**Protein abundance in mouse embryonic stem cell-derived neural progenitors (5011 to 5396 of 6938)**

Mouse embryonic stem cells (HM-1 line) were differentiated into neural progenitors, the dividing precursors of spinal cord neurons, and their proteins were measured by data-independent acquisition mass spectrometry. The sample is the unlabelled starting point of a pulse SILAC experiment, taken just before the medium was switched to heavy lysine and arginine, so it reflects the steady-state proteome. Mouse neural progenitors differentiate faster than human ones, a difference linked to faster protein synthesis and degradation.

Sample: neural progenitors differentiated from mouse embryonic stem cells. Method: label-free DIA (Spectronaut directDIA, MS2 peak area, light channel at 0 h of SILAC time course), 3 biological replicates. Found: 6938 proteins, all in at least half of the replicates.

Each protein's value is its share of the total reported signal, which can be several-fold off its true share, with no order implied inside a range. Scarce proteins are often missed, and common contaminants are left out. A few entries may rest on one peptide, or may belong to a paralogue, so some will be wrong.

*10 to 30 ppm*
- Abcb8
- Abcc1
- Abl2
- Acbd5
- Adam9
- Adat3
- Adck1
- Aebp2
- Aff4
- Agfg2
- Agpat3
- Agpat5
- Akr1c13
- Akt1
- Aldh1a7
- Alg3
- Alkbh6
- Amacr
- Angel2
- Ankrd13a
- Ankrd40
- Ap1g2
- Aph1a
- Arf2
- Arhgap10
- Arhgap28
- Arhgef12
- Arih2
- Arl6ip6
- Ascc2
- Atf2
- Atg5
- Atp1a3
- Atp7a
- Atpaf2
- B2m
- Bach1
- Banp
- Bcap29
- Bcs1l
- Birc5
- Borcs5
- Borcs7
- Brca1
- Brms1
- Brpf3
- Btbd1
- Bub1
- Caap1
- Cactin
- Cacul1
- Camk2g
- Cap2
- Cars2
- Cblb
- Ccdc134
- Ccdc174
- Ccdc97
- Ccnb2
- Cd109
- Cdca2
- Cdca3
- Cdh1
- Cdkal1
- Cdt1
- Cdyl
- Cebpzos
- Cenpk
- Cenpo
- Cep44
- Cep63
- Cep68
- Cep78
- Chd2
- Chm
- Ciao2a
- Ciao3
- Clasrp
- Clcn5
- Clip2
- Clk1
- Clptm1l
- Cmtm3
- Cnot4
- Coa5
- Commd9
- Crtc2
- Ctnnal1
- Cyria
- Cyth2
- Dalrd3
- Dcaf11
- Dcaf15
- Dclk1
- Ddx3y
- Dennd11
- Diaph2
- Dmac2l
- Dnaaf2
- Dock6
- Dtnb
- Dtx3
- Dus1l
- Dusp12
- Dusp3
- Ect2
- Eef1akmt4
- Efemp1
- Efnb1
- Efr3a
- Eme1
- Enkd1
- Epcam
- Epn3
- Ercc4
- Ercc5
- Erg28
- Eri3
- Espl1
- Evl
- Exd2
- Fabp7
- Fam110d
- Fam168a
- Fbxo5
- Fdx2
- Fem1b
- Fgd1
- Fkbp15
- Flad1
- Foxp1
- Fpgs
- Fut8
- Gatc
- Gnai1
- Gng10
- Gpatch2
- Gpbp1
- Gpc1
- Gpn3
- Gripap1
- Gskip
- Gsn
- H2-D1
- H6pd
- Haspin
- Herc2
- Hmgcr
- Homer1
- Hs2st1
- Hscb
- Hsd17b8
- Hus1
- Hycc1
- Ice1
- Ier3ip1
- Ift57
- Ift70a1
- Ift81
- Igdcc3
- Ikbkg
- Ing2
- Ino80c
- Itm2c
- Itpr1
- Itsn2
- Jmjd1c
- Jmy
- Jup
- Kansl3
- Kat14
- Kat5
- Kat6a
- Kdm1b
- Kdsr
- Khnyn
- Kif21a
- Kif3c
- Klhdc2
- Kmt2b
- Lama5
- Ldlrap1
- Lmf1
- Lmf2
- Lmo4
- Lpar2
- Lpp
- Lsm11
- Manbal
- Map1a
- Map2k3
- Map3k7
- Mbip
- Mbnl2
- Mboat7
- Mettl6
- Mfsd1
- Mis18a
- Mkln1
- Mkrn2
- Mlst8
- Mlycd
- Mmp14
- Mns1
- Mob3b
- Mospd2
- Mrgbp
- Mrpl20
- Msantd2
- Msl2
- Mtcl1
- Mthfsd
- Mtrfr
- Myo1e
- Nab2
- Nadk
- Nars2
- Nceh1
- Necap2
- Nefm
- Nek1
- Nf1
- Nfrkb
- Nol4l
- Nopchap1
- Nsmaf
- Ntn1
- Nudt12
- Os9
- Oxsm
- Pals1
- Pank1
- Pank3
- Pdcd7
- Pde3b
- Pex11b
- Pex6
- Phc1
- Phf20
- Phldb2
- Pi4k2a
- Pitpna
- Pkig
- Plpp3
- Poc1a
- Pofut1
- Poglut3
- Polk
- Polr2m
- Pop4
- Pop7
- Pot1
- Ppic
- Ppm1d
- Ppp1r12c
- Ppp1r18
- Ppp1r21
- Prdm10
- Prkacb
- Prmt9
- Proser1
- Prr12
- Ptch1
- Uncharacterized protein KIAA0930 homolog (Q3UE31)
- UPF0489 protein C5orf22 homolog (Q8BGC1)
- Uncharacterized protein C9orf40 homolog (Q8VCE4)
- UPF0690 protein C1orf52 homolog (Q9CWU4)
- Qtrt2
- R3hdm4
- Rab24
- Rab3a
- Rab8b
- Rabgef1
- Rabif
- Rad9a
- Rbfa
- Rcc1l
- Rdh14
- Recql5
- Reep1
- Repin1
- Rlig1
- Rmnd5a
- Rnaseh1
- Rnf31
- Rnf5
- Rp2
- Rpusd4
- Rragd
- Rtn4ip1
- S100pbp
- Sall3
- Sap130
- Sec22a
- Senp7
- Septin8
- Sestd1
- Sft2d2
- Sgce
- Sh3bp5l
- Shq1
- Siah1a
- Sik3
- Sike1
- Sin3b
- Slc1a4
- Slc20a2
- Slc35a1
- Slc39a11
- Slc44a2
- Slc7a1
- Slmap
- Smg7
- Smug1
- Smyd2
- Sncb
- Snx8
- Sorcs2
- Spen
- Srgap1
- Ssbp2
- St3gal2
- Stk26
- Sufu
- Svil
- Taf8
- Tagln
- Tax1bp1
- Tbcel
- Tenm4
- Tent2
- Tent4b
- Tgm2
- Timp3
- Tinf2
- Tmco6
- Tmem131
- Tmem132e
- Tmem160
- Tmem242
- Tmem245
- Tmem258
- Tmem263
- Tmem41a
- Tmem41b
- Tor1a
- Traip
- Trappc11
- Trio
- Trip6
- Tspyl1
- Tst
- Txlng
- Txndc15
- Uaca
- Ube2h
- Ube4a
- Ubtd1
- Uckl1
- Uqcc3
- Usp25
- Vamp8
- Vangl1
- Vps37a
- Wasf3
- Wdfy2
- Wdr62
- Wdr7
- Wdr90
- Wnk3
- Wrn
- Xpa
- Yipf4
- Zbtb33
- Zc3h8
- Zdhhc6
- Zfand3
- Zfp292
- Zhx2
- Zkscan3
- Znf182
- Znf24
- Znf414
- Znf668
- Znf710
- Znhit3